**galP (Galactose-proton symporter) in Escherichia coli**

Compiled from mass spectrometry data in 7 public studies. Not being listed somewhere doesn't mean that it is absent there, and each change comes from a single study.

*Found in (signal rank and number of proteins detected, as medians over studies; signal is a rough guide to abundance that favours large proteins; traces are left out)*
cultured cells (Escherichia coli with Escherichia virus T7) — no. 1900 of 2700 (1 study)

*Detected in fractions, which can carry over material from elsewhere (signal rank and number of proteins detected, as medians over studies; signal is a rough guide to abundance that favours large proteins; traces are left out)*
cultured cells, membrane vesicles, gradient fraction 4 — no. 490 of 2000 (1 study)

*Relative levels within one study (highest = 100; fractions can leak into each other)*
fractions of cultured cells: membrane vesicles, gradient fraction 4 100, membrane vesicles, gradient fraction 3 84, membrane vesicles, gradient fraction 5 69, membrane vesicles, gradient fraction 2 67, down to membrane vesicles 22

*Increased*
Escherichia coli K-12 MG1655 cells grown in Gutnick minimal medium and nitrogen-starved for 24 h; hfq deletion vs wild type: 1.9x (n=3)
Escherichia coli ATCC 25922 grown to early stationary phase in Mueller-Hinton broth; nitroxoline-resistant mutant M7 vs wild type: 1.9x (n=4)

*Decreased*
Escherichia coli K-12 MG1655 cells grown in MOPS glucose minimal medium; fur deletion vs wild type, anaerobic growth: 5.2x (n=3)
Escherichia coli K-12 MG1655 cells grown in MOPS glucose minimal medium; fur ryhB double deletion vs wild type, anaerobic growth: 4.5x (n=3)
Escherichia coli K-12 MG1655 cultures; 5x rnpA49 amplification vs rnpA49 parent, both at 40 C: 2.5x (n=2)
soluble fraction of E. coli delta metC cells grown in minimal medium to stationary phase; Resc4 expression vs natural metC expression: quantified only in metC soluble (n=3)